## LOX2, Lipoxygenase 2, chloroplastic in Arabidopsis thaliana

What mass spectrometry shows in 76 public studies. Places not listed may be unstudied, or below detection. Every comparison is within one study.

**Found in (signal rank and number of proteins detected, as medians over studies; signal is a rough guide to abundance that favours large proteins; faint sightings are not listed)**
• leaf epidermis (Arabidopsis thaliana with Fusarium graminearum) [no. 13 of 3600 (1 study)]
• leaf epidermis [no. 18 of 3700 (1 study)]
• leaf [no. 56 of 2100 (17 studies, middle half 32 to 130)]
• whole plant [no. 110 of 4600 (5 studies, 14 to 710)]
• rosette [no. 120 of 2500 (5 studies, 7 to 1000)]
• mature pollen [no. 160 of 3700 (1 study)]
• seedling [no. 170 of 3800 (19 studies, middle half 77 to 810)]
• shoot [no. 270 of 4400 (5 studies, 63 to 390)]
• seedling (Arabidopsis thaliana with Actinacidiphila cocklensis) [no. 210 of 2400 (1 study)]
• seedling (Arabidopsis thaliana with Actinacidiphila bryophytorum) [no. 350 of 2400 (1 study)]
• dry seed [no. 1300 of 2800 (1 study)]
• root [no. 2300 of 4700 (2 studies, 510 to 4100)]
• seed [no. 4400 of 7800 (1 study)]

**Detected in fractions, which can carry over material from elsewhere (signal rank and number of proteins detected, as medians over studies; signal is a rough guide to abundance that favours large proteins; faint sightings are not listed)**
• leaf, chloroplasts [no. 12 of 1400 (1 study)]
• thylakoid, stroma lamellae [no. 8 of 410 (1 study)]
• leaf, thylakoid BN-PAGE band 1 [no. 13 of 460 (1 study)]
• leaf, ammonium sulfate fraction [no. 26 of 1300 (1 study)]
• chloroplasts [no. 44 of 2000 (2 studies, 31 to 56)]
• leaf, thylakoid BN-PAGE band 2 [no. 23 of 440 (1 study)]
• leaf, membranes [no. 56 of 2000 (2 studies, 16 to 96)]
• thylakoid, grana [no. 23 of 240 (1 study)]
• leaf, thylakoid membranes [no. 57 of 1100 (3 studies, 51 to 75)]
• inflorescence, nuclei-enriched extract [no. 100 of 3200 (1 study)]
• leaf, thylakoid BN-PAGE band 3 [no. 37 of 380 (1 study)]
• leaf, cell wall [no. 110 of 2300 (1 study)]
• shoot, thylakoids [no. 170 of 2600 (1 study)]
• leaf nuclei, nuclear extract [no. 170 of 1600 (1 study)]

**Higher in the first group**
• dry seeds of Arabidopsis thaliana | YFP-AFP2 overexpression vs dwa1 dwa2 double mutant, both in dwa1 dwa2 background | quantified only in YFP-AFP2 dwa1 dwa2 (n=3)
• leaves of Arabidopsis thaliana plants | hypk-3 mutant vs wild type | 1.6× (n=3)
• rosettes of three-week-old Arabidopsis thaliana Col-0 plants | 20 mM H2O2 (10 min) vs water control | 3.2× (n=5)
• rosettes of three-week-old Arabidopsis thaliana Col-0 plants | 20 mM H2O2 (30 min) vs water control | 3.7× (n=5)
• whole seedlings of Arabidopsis thaliana Col-0 grown 3 days in the dark | 48 h white light vs 0 h (etiolated) | 6.1× (n=3)
• whole seedlings of Arabidopsis thaliana Col-0 grown 3 days in the dark | 72 h white light vs 0 h (etiolated) | 12× (n=3)
• whole seedlings of Arabidopsis thaliana Col-0 grown 3 days in the dark | 96 h white light vs 0 h (etiolated) | 18× (n=3)
• seedlings of Arabidopsis thaliana Col-0 | 150 mM NaCl for 2 days vs untreated, in Col-0 | 4.1× (n=3)
• seedlings of Arabidopsis thaliana bes1-D mutant | 150 mM NaCl for 2 days vs untreated, in bes1-D | 8.8× (n=3)
• 12-day-old Arabidopsis thaliana seedlings | snap33-1 mutant vs wild type | 3.4× (n=3)
• whole Arabidopsis thaliana plants | var1-1 mutant vs wild type, under cold stress at 12 °C | 5.3× (n=3)

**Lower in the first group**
• leaves of hydroponically grown Arabidopsis thaliana Col-0 wild-type plants | cold (5 °C, 7 days) at low light vs 20 °C at standard light, both with dexamethasone | 1.8×
• leaves of Arabidopsis thaliana | amiNAA10 knockdown vs wild type | 2.1× (n=3)
• seeds of Arabidopsis thaliana accession Col-0 | imbibed (48 h) vs freshly harvested seeds, polysomal fraction | 3.9× (n=3)
• seeds of Arabidopsis thaliana accession Cvi-0 | imbibed (48 h) vs after-ripened seeds, monosomal fraction | quantified only in Cvi AR mono (n=3)
• seedlings of Arabidopsis thaliana Col-0 | gun1-101 clpc1 double mutant (20 days) vs wild type (11 days) | 2.6× (n=3)
• 6-day-old Arabidopsis thaliana Col-0 seedlings | lincomycin vs untreated, in Col-0 | 230× (n=3)
• 6-day-old Arabidopsis thaliana gun1-102 mutant seedlings | lincomycin vs untreated, in gun1-102 mutant | 180× (n=3)
• whole Arabidopsis thaliana plants | var1-1 mutant vs wild type, at 22 °C | 37× (n=3)

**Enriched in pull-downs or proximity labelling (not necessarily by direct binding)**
• anti-HA immunoprecipitates from Arabidopsis thaliana seedlings | 3HA-FBW2 pull-down in ago1-27 mutant vs Col-0 control | quantified only in FBW2 in ago1-27 (n=4)
• anti-GFP pull-downs from three-week-old Arabidopsis thaliana plants | SWP73B-YFP pull-down vs YFP-only control | 2.3× (n=6)
• anti-GFP pull-downs from three-week-old Arabidopsis thaliana plants | SWP73A-YFP pull-down vs YFP-only control | 2× (n=6)
• streptavidin pull-downs of biotinylated proteins from Arabidopsis thaliana seedlings | Turbo-FMT pull-down vs Turbo-YFP pull-down | 2.8× (n=3)
• anti-GFP pull-downs from 3-week-old Arabidopsis thaliana plants | AtMC3-GFP pull-down vs wild-type (no GFP) pull-down, both well-watered | 4.3× (n=4)